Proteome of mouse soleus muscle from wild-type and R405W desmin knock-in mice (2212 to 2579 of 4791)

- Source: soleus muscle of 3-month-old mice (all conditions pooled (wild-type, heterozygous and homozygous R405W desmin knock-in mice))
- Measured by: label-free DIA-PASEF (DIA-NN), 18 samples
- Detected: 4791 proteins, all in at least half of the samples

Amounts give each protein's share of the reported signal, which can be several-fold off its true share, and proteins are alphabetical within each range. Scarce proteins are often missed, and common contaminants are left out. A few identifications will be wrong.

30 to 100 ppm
Aars2 (Alanine--tRNA ligase, mitochondrial); Abcf3 (ATP-binding cassette sub-family F member 3); Abhd12 (Lysophosphatidylserine lipase ABHD12); Abhd16a (Phosphatidylserine lipase ABHD16A); Acaca (Acetyl-CoA carboxylase 1); Acin1 (Apoptotic chromatin condensation inducer in the nucleus); Acot8 (Acyl-coenzyme A thioesterase 8); Ado (2-aminoethanethiol dioxygenase); Afdn (Afadin); Afg1l (AFG1-like ATPase); Agfg1 (Arf-GAP domain and FG repeat-containing protein 1); Agt (Angiotensinogen); Ahcyl1 (S-adenosylhomocysteine hydrolase-like protein 1); Aip (AH receptor-interacting protein); Alas1 (5-aminolevulinate synthase, non-specific, mitochondrial).
Aldh1l1 (Cytosolic 10-formyltetrahydrofolate dehydrogenase); Aldh9a1 (4-trimethylaminobutyraldehyde dehydrogenase); Alox12 (Polyunsaturated fatty acid lipoxygenase ALOX12); Anks1a (Ankyrin repeat and SAM domain-containing protein 1A); Ano10 (Anoctamin-10); Antkmt (Adenine nucleotide translocase lysine N-methyltransferase); Aox1 (Aldehyde oxidase 1); Ap2s1 (AP-2 complex subunit sigma); Api5 (Apoptosis inhibitor 5); Apoc1 (Apolipoprotein C-I); Arhgap17 (Rho GTPase-activating protein 17); Arhgef7/Arhgef6 (Rho guanine nucleotide exchange factor 7); Arih2 (E3 ubiquitin-protein ligase ARIH2); Armc10 (Armadillo repeat-containing protein 10); Arpc5 (Actin-related protein 2/3 complex subunit 5).
Asb10 (Ankyrin repeat and SOCS box protein 10); Asb16 (Ankyrin repeat and SOCS box protein 16); Atp6v0d1 (V-type proton ATPase subunit d 1); Atp6v1d (V-type proton ATPase subunit D); Atxn2 (Ataxin-2); Atxn2l (Ataxin-2-like protein); Bag5 (BAG family molecular chaperone regulator 5); Bcap29 (B-cell receptor-associated protein 29); Bcas3 (BCAS3 microtubule associated cell migration factor); Bclaf1 (Bcl-2-associated transcription factor 1); Bcs1l (Mitochondrial chaperone BCS1); Bles03 (UPF0696 protein C11orf68 homolog); Brox (BRO1 domain-containing protein BROX); Bst2 (Bone marrow stromal antigen 2); Bub3 (Mitotic checkpoint protein BUB3).
Bzw1 (eIF5-mimic protein 2); C1qtnf9 (Complement C1q and tumor necrosis factor-related protein 9); Carhsp1 (Calcium-regulated heat stable protein 1); Ccz1 (Vacuolar fusion protein CCZ1 homolog); Cd34 (Hematopoietic progenitor cell antigen CD34); Cd93 (Complement component C1q receptor); Cdc23 (Cell division cycle protein 23 homolog); Cdh5 (Cadherin-5); Cdk5rap3 (CDK5 regulatory subunit-associated protein 3); Cfl1 (Cofilin-1); Chac2 (Putative glutathione-specific gamma-glutamylcyclotransferase 2); Ckap5 (Cytoskeleton-associated protein 5); Clasp2 (CLIP-associating protein 2); Clic4 (Chloride intracellular channel protein 4); Clptm1 (Putative lipid scramblase CLPTM1).
Cmas (N-acylneuraminate cytidylyltransferase); Col18a1 (Collagen alpha-1(XVIII) chain); Coro7 (Coronin-7); Cox20 (Cytochrome c oxidase assembly protein COX20, mitochondrial); Cr1l (Complement component receptor 1-like protein); Crygd/Cryga/Crygf/… (Gamma-crystallin D); Csnk1e (Casein kinase I isoform epsilon); Csnk2a2 (Casein kinase II subunit alpha'); Cst3 (Cystatin-C); Cstb (Cystatin-B); Ctnnb1 (Catenin beta-1); Ctnnd1 (Catenin delta-1); Ctsz (Cathepsin Z); D17h6s53e (Uncharacterized protein C6orf47 homolog); Dazap1 (DAZ-associated protein 1).
Dcps (m7GpppX diphosphatase); Dctn4 (Dynactin subunit 4); Dcxr (L-xylulose reductase); Dhrs1 (Dehydrogenase/reductase SDR family member 1); Dhrs7b (Dehydrogenase/reductase SDR family member 7B); Dnajc19 (Mitochondrial import inner membrane translocase subunit TIM14); Dnajc3 (DnaJ homolog subfamily C member 3); Dynlrb1 (Dynein light chain roadblock-type 1); Ecsit (Evolutionarily conserved signaling intermediate in Toll pathway, mitochondrial); Eef1akmt1 (EEF1A lysine methyltransferase 1); Efl1 (Elongation factor-like GTPase 1); Eftud2 (116 kDa U5 small nuclear ribonucleoprotein component); Eif2b4 (Translation initiation factor eIF2B subunit delta); Eif2b5 (Translation initiation factor eIF2B subunit epsilon); Emc1 (ER membrane protein complex subunit 1).
Emc8 (ER membrane protein complex subunit 8); Eml1 (Echinoderm microtubule-associated protein-like 1); Ensa (Alpha-endosulfine); Epm2a (Laforin); Ergic1 (Endoplasmic reticulum-Golgi intermediate compartment protein 1); Exoc2 (Exocyst complex component 2); Exoc4 (Exocyst complex component 4); Faf2 (FAS-associated factor 2); Fam234a (Protein FAM234A); Fbln2 (Fibulin-2); Fbxo22 (F-box only protein 22); Fcgrt (IgG receptor FcRn large subunit p51); Fcho2 (F-BAR domain only protein 2); Fdps (Farnesyl pyrophosphate synthase); Fdx1 (Adrenodoxin, mitochondrial).
Fem1aa (Protein fem-1 homolog A-A); Fkbp9 (Peptidyl-prolyl cis-trans isomerase FKBP9); Fmo1 (Flavin-containing monooxygenase 1); Fyttd1 (UAP56-interacting factor); Galk2 (N-acetylgalactosamine kinase); Gclc (Glutamate--cysteine ligase catalytic subunit); Gclm (Glutamate--cysteine ligase regulatory subunit); Get4 (Golgi to ER traffic protein 4 homolog); Gga1 (ADP-ribosylation factor-binding protein GGA1); Git2 (ARF GTPase-activating protein GIT2); Gmppa (Mannose-1-phosphate guanylyltransferase regulatory subunit alpha); Golga1 (Golgin subfamily A member 1); Golga5 (Golgin subfamily A member 5); Gopc (Golgi-associated PDZ and coiled-coil motif-containing protein); Gpcpd1 (Glycerophosphocholine phosphodiesterase GPCPD1).
Grsf1 (G-rich sequence factor 1); Gtpbp1 (GTP-binding protein 1); Gucy1b1 (Guanylate cyclase soluble subunit beta-1); Hmgb3 (High mobility group protein B3); Hnrnpll (Heterogeneous nuclear ribonucleoprotein L-like); Hs1bp3 (HCLS1-binding protein 3); Hsd11b1 (11-beta-hydroxysteroid dehydrogenase 1); Htatsf1 (17S U2 SnRNP complex component HTATSF1); Igf2r (Cation-independent mannose-6-phosphate receptor); Ighg1 (Ig gamma-1 chain C region secreted form); Ighm (Immunoglobulin heavy constant mu); Il1rap (Interleukin-1 receptor accessory protein); Isca2 (Iron-sulfur cluster assembly 2 homolog, mitochondrial); Iscu (Iron-sulfur cluster assembly enzyme ISCU); Itga5 (Integrin alpha-5).
Itgb1bp2 (Integrin beta-1-binding protein 2); Itgb4 (Integrin beta-4); Itgb5 (Integrin beta-5); Jagn1 (Protein jagunal homolog 1); Kank3 (KN motif and ankyrin repeat domain-containing protein 3); Kcna7 (Potassium voltage-gated channel subfamily A member 7); Khk (Ketohexokinase); Kif1c (Kinesin-like protein KIF1C); Ldah (Lipid droplet-associated hydrolase); Lhpp (Phospholysine phosphohistidine inorganic pyrophosphate phosphatase); Lifr (Leukemia inhibitory factor receptor); Lin7c (Protein lin-7 homolog C); Lrrc14b (Leucine-rich repeat-containing protein 14B); Lyrm7 (Complex III assembly factor LYRM7); Macf1 (Microtubule-actin cross-linking factor 1, isoforms 1/2/3/4).
Macroh2a2 (Core histone macro-H2A.2); Maged1 (Melanoma-associated antigen D1); Man2b1 (Lysosomal alpha-mannosidase); Map1b (Microtubule-associated protein 1B); Map7d1 (MAP7 domain-containing protein 1); Mapk8 (Mitogen-activated protein kinase 8); Mapre3 (Microtubule-associated protein RP/EB family member 3); Mark3 (MAP/microtubule affinity-regulating kinase 3); Mbnl1/Mbnl3 (Muscleblind-like protein 1); Mcpt4 (Mast cell protease 4); Mcts1/Mcts2 (Malignant T-cell-amplified sequence 1); Mcur1 (Mitochondrial calcium uniporter regulator 1); Mdp1 (Magnesium-dependent phosphatase 1); Mia2 (Melanoma inhibitory activity protein 2); Micu2 (Calcium uptake protein 2, mitochondrial).
Mief2 (Mitochondrial dynamics protein MID49); Mkrn2 (E3 ubiquitin-protein ligase makorin-2); Mmrn2 (Multimerin-2); Mob2 (MOB kinase activator 2); Mocs2 (Molybdopterin synthase catalytic subunit); Mov10 (Putative helicase MOV-10); Mrpl19 (Large ribosomal subunit protein bL19m); Mrpl27 (Large ribosomal subunit protein bL27m); Mrpl32 (Large ribosomal subunit protein bL32m); Mrpl33 (Large ribosomal subunit protein bL33m); Mrpl34 (Large ribosomal subunit protein bL34m); Mrpl43 (Large ribosomal subunit protein mL43); Mrpl44 (Large ribosomal subunit protein mL44); Mrpl49 (Large ribosomal subunit protein mL49); Mrpl53 (Large ribosomal subunit protein mL53).
Mrps18a (Large ribosomal subunit protein mL66); Mrps21 (Small ribosomal subunit protein bS21m); Mrps9 (Small ribosomal subunit protein uS9m); Mrtfb (Myocardin-related transcription factor B); Mtatp6 (ATP synthase F(0) complex subunit a); Mybph (Myosin-binding protein H); Myof (Myoferlin); Nadk2 (NAD kinase 2, mitochondrial); Nck1 (SH2/SH3 adapter protein Nck1); Ncln (BOS complex subunit NCLN); Ndufaf5 (Arginine-hydroxylase NDUFAF5, mitochondrial); Ndufaf6 (NADH dehydrogenase (ubiquinone) complex I, assembly factor 6); Neurl2 (Neuralized-like protein 2); Nfu1 (NFU1 iron-sulfur cluster scaffold homolog, mitochondrial); Niban1 (Protein Niban 1).
Niban2 (Protein Niban 2); Nolc1 (Nucleolar and coiled-body phosphoprotein 1); Nomo1 (BOS complex subunit NOMO1); Nras/Kras (GTPase NRas); Nrdc (Nardilysin); Nub1 (NEDD8 ultimate buster 1); Nucb2 (Nucleobindin-2); Nudt13 (NAD(P)H pyrophosphatase NUDT13, mitochondrial); Nudt14 (Uridine diphosphate glucose pyrophosphatase NUDT14); Nudt16l1 (Tudor-interacting repair regulator protein); Nudt19 (Acyl-coenzyme A diphosphatase NUDT19); Nudt3 (Diphosphoinositol polyphosphate phosphohydrolase 1); Nudt4 (Diphosphoinositol polyphosphate phosphohydrolase 2); Nudt6 (Nucleoside diphosphate-linked moiety X motif 6); Nudt9 (ADP-ribose pyrophosphatase, mitochondrial).
Ogfr (Opioid growth factor receptor); Ogt (UDP-N-acetylglucosamine--peptide N-acetylglucosaminyltransferase 110 kDa subunit); Osgep (tRNA N6-adenosine threonylcarbamoyltransferase); Otud4 (OTU domain-containing protein 4); Palm (Paralemmin-1); Papln (Papilin); Pbdc1 (Protein PBDC1); Pbld2 (Phenazine biosynthesis-like domain-containing protein 2); Pcna (Proliferating cell nuclear antigen); Pcnp (PEST proteolytic signal-containing nuclear protein); Pdgfra (Platelet-derived growth factor receptor alpha); Pea15 (Astrocytic phosphoprotein PEA-15); Pgpep1 (Pyroglutamyl-peptidase 1); Phyh (Phytanoyl-CoA dioxygenase, peroxisomal); Pir (Pirin).
Pitpnb (Phosphatidylinositol transfer protein beta isoform); Pkn1 (Serine/threonine-protein kinase N1); Pkp1 (Plakophilin-1); Plaat3 (Phospholipase A and acyltransferase 3); Plcd1 (1-phosphatidylinositol 4,5-bisphosphate phosphodiesterase delta-1); Pnpt1 (Polyribonucleotide nucleotidyltransferase 1, mitochondrial); Polr1c (DNA-directed RNA polymerases I and III subunit RPAC1); Popdc1 (Popeye domain-containing protein 1); Ppm1g (Protein phosphatase 1G); Ppp1r12a (Protein phosphatase 1 regulatory subunit 12A); Ppp2r2d (Serine/threonine-protein phosphatase 2A 55 kDa regulatory subunit B delta isoform); Ppp2r5b (Serine/threonine-protein phosphatase 2A 56 kDa regulatory subunit beta isoform); Ppp2r5c (Serine/threonine-protein phosphatase 2A 56 kDa regulatory subunit gamma isoform); Ppp6c (Serine/threonine-protein phosphatase 6 catalytic subunit); Ppp6r1 (Serine/threonine-protein phosphatase 6 regulatory subunit 1).
Ppt2 (Lysosomal thioesterase PPT2); Pptc7 (Protein phosphatase PTC7 homolog); Prorsd1 (Prolyl-tRNA synthetase associated domain-containing protein 1); Psip1 (PC4 and SFRS1-interacting protein); Psme2 (Proteasome activator complex subunit 2); Psph (Phosphoserine phosphatase); Puf60 (Poly(U)-binding-splicing factor PUF60); Pycr2 (Pyrroline-5-carboxylate reductase 2); Qki (KH domain-containing RNA-binding protein QKI); Qtrt1 (Queuine tRNA-ribosyltransferase catalytic subunit 1); Rab11fip5 (Rab11 family-interacting protein 5); Rab24 (Ras-related protein Rab-24); Rab3a (Ras-related protein Rab-3A); Raf1/Araf (RAF proto-oncogene serine/threonine-protein kinase); Rala (Ras-related protein Ral-A).
Raly (RNA-binding protein Raly); Ranbp3 (Ran-binding protein 3); Rangap1 (Ran GTPase-activating protein 1); Rap2c/Rap2a/Rap2b (Ras-related protein Rap-2c); Rasip1 (Ras-interacting protein 1); Rassf3 (Ras association domain-containing protein 3); Rbbp9 (Serine hydrolase RBBP9); Rbm22 (Pre-mRNA-splicing factor RBM22); Rcn3 (Reticulocalbin-3); Reep1 (Receptor expression-enhancing protein 1); Rela (Transcription factor p65); Rhot2 (Mitochondrial Rho GTPase 2); Rilpl1 (RILP-like protein 1); Rmnd1 (Required for meiotic nuclear division protein 1 homolog); Rock2 (Rho-associated protein kinase 2).
Rraga/Rragb (Ras-related GTP-binding protein A); Rufy1 (RUN and FYVE domain-containing protein 1); S100a1 (Protein S100-A1); S100a9 (Protein S100-A9); Sae1 (SUMO-activating enzyme subunit 1); Samd4a (Protein Smaug homolog 1); Sbds (Ribosome maturation protein SBDS); Sec23ip (SEC23-interacting protein); Sec63 (Translocation protein SEC63 homolog); Selenot (Thioredoxin reductase-like selenoprotein T); Selenow (Selenoprotein W); Septin8 (Septin-8); Serpina3m/Serpina3c (Serine protease inhibitor A3M); Serpind1 (Heparin cofactor 2); Sf3a1 (Splicing factor 3A subunit 1).
Sf3a2 (Splicing factor 3A subunit 2); Sh3bgrl (Adapter Sh3bgrl); Sh3glb2 (Endophilin-B2); Shmt1 (Serine hydroxymethyltransferase, cytosolic); Sirt3 (NAD-dependent protein deacetylase sirtuin-3); Slc25a42 (Mitochondrial coenzyme A transporter SLC25A42); Slc25a46 (Mitochondrial outer membrane protein SLC25A46); Slc2a1 (Solute carrier family 2, facilitated glucose transporter member 1); Slc3a2 (Amino acid transporter heavy chain SLC3A2); Smarcd3 (SWI/SNF-related matrix-associated actin-dependent regulator of chromatin subfamily D member 3); Smc3 (Structural maintenance of chromosomes protein 3); Smyd2 (N-lysine methyltransferase SMYD2); Snap29 (Synaptosomal-associated protein 29); Sncg (Gamma-synuclein); Snrnp200 (U5 small nuclear ribonucleoprotein 200 kDa helicase).
Snrpa (U1 small nuclear ribonucleoprotein A); Snx1 (Sorting nexin-1); Snx12 (Sorting nexin-12); Sod3 (Extracellular superoxide dismutase [Cu-Zn]); Spta1 (Spectrin alpha chain, erythrocytic 1); Sra1 (Steroid receptor RNA activator 1); Src/Yes1/Fyn (Proto-oncogene tyrosine-protein kinase Src); Sri (Sorcin); Srm (Spermidine synthase); Srpk3 (SRSF protein kinase 3); Srsf10 (Serine/arginine-rich splicing factor 10); Stat3 (Signal transducer and activator of transcription 3); Stau1 (Double-stranded RNA-binding protein Staufen homolog 1); Strbp/Ilf3 (Spermatid perinuclear RNA-binding protein); Stt3a (Dolichyl-diphosphooligosaccharide--protein glycosyltransferase subunit STT3A).
Stx8 (Syntaxin-8); Stxbp3 (Syntaxin-binding protein 3); Sub1 (Activated RNA polymerase II transcriptional coactivator p15); Tars2 (Threonine--tRNA ligase, mitochondrial); Tatdn1 (Deoxyribonuclease TATDN1); Tbcel (Tubulin-specific chaperone cofactor E-like protein); TCAIM (T-cell activation inhibitor, mitochondrial); Tcea1 (Transcription elongation factor A protein 1); Tcea3 (Transcription elongation factor A protein 3); Tcerg1 (Transcription elongation regulator 1); Tfb1m (Dimethyladenosine transferase 1, mitochondrial); Thbs1 (Thrombospondin-1); Timm13 (Mitochondrial import inner membrane translocase subunit Tim13); Tinagl1 (Tubulointerstitial nephritis antigen-like); Tkfc (Triokinase/FMN cyclase).
Tm9sf2 (Transmembrane 9 superfamily member 2); Tmem223 (Transmembrane protein 223); Tmod3 (Tropomodulin-3); Tnnt2 (Troponin T, cardiac muscle); Top2b (DNA topoisomerase 2-beta); Tpd52l1 (Tumor protein D53); Tpmt (Thiopurine S-methyltransferase); Trappc2l (Trafficking protein particle complex subunit 2-like protein); Trappc9 (Trafficking protein particle complex subunit 9); Ttc19 (Tetratricopeptide repeat protein 19, mitochondrial); Tubb3 (Tubulin beta-3 chain); Tubg2/Tubg1 (Tubulin gamma-2 chain); Txndc12 (Thioredoxin domain-containing protein 12); Txndc9 (Thioredoxin domain-containing protein 9); Ubap2 (Ubiquitin-associated protein 2).
Ube2v2 (Ubiquitin-conjugating enzyme E2 variant 2); Ube4a (Ubiquitin conjugation factor E4 A); Ublcp1 (Ubiquitin-like domain-containing CTD phosphatase 1); Ubqln1 (Ubiquilin-1); Uckl1 (Uridine-cytidine kinase-like 1); Upf1 (Regulator of nonsense transcripts 1); Uqcc2 (Ubiquinol-cytochrome c reductase complex assembly factor 2); Urod (Uroporphyrinogen decarboxylase); Usp10 (Ubiquitin carboxyl-terminal hydrolase 10); Vasp (Vasodilator-stimulated phosphoprotein); Vcan (Versican core protein); Vmp1 (Vacuole membrane protein 1); Vti1a (Vesicle transport through interaction with t-SNAREs homolog 1A); Vti1b (Vesicle transport through interaction with t-SNAREs homolog 1B); Vtn (Vitronectin).
Wdr12 (Ribosome biogenesis protein WDR12); Wnk1 (Serine/threonine-protein kinase WNK1); Xpo7 (Exportin-7); Xrcc5 (X-ray repair cross-complementing protein 5); Zc3h15 (Zinc finger CCCH domain-containing protein 15); Zer1 (Protein zer-1 homolog); Zfyve19 (Abscission/NoCut checkpoint regulator); Zmpste24 (CAAX prenyl protease 1 homolog).